# Pseudomonas aeruginosa arcC, Carbamate kinase [P13982]

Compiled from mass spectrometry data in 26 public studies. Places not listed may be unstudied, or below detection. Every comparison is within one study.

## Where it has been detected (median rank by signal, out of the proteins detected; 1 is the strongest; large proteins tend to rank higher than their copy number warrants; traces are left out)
* intracellular in epithelial cells (Pseudomonas aeruginosa with Homo sapiens) — no. 230 of 4200 (1 study)
* cultured cells (Pseudomonas aeruginosa with Pseudomonas phage WCHPA-P1) — no. 240 of 3400 (1 study)
* cultured cells — no. 200 of 2300 (20 studies, middle half 100 to 240)
* cultured cells (Pseudomonas aeruginosa with Achromobacter xylosoxidans) — no. 130 of 840 (1 study)
* cultured cells (Pseudomonas aeruginosa with Pseudomonas phage phiKZ) — no. 530 of 3000 (2 studies, 470 to 580)
* pellicle biofilm — no. 1300 of 1800 (1 study)

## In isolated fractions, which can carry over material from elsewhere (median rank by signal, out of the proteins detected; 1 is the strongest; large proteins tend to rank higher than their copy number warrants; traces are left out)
* cultured cells, membranes — no. 100 of 3600 (1 study)
* cultured cells, cell surface — no. 120 of 930 (1 study)
* cultured cells, soluble fraction — no. 240 of 2200 (1 study)

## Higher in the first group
* GcL lactonase vs inactive SsoPox 5A8 [Pseudomonas aeruginosa PA14 cultures]: 1.5x (n=4)
* hydrogen peroxide (2 h) vs untreated 2 h control [Pseudomonas aeruginosa clinical isolate LESB58 grown in cation-adjusted Mueller-Hinton broth]: 2.5x (n=4)
* oxaborole-resistant mutant 10 vs wild type [Pseudomonas aeruginosa cultured in LB medium to early stationary phase]: 2.2x (n=4)
* oxaborole-resistant mutant 11 vs wild type [Pseudomonas aeruginosa cultured in LB medium to early stationary phase]: 2.2x (n=4)

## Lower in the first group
* carbenicillin (4 h) vs untreated 4 h control [Pseudomonas aeruginosa clinical isolate LESB58 grown in cation-adjusted Mueller-Hinton broth]: 2.1x (n=4)
* piperacillin (4 h) vs untreated 4 h control [Pseudomonas aeruginosa clinical isolate LESB58 grown in cation-adjusted Mueller-Hinton broth]: 1.7x (n=4)
* nutrient-replete growth vs 48 h nitrogen starvation [Pseudomonas aeruginosa UCBPP-PA14 cells in MOPS minimal medium]: 13x (n=4)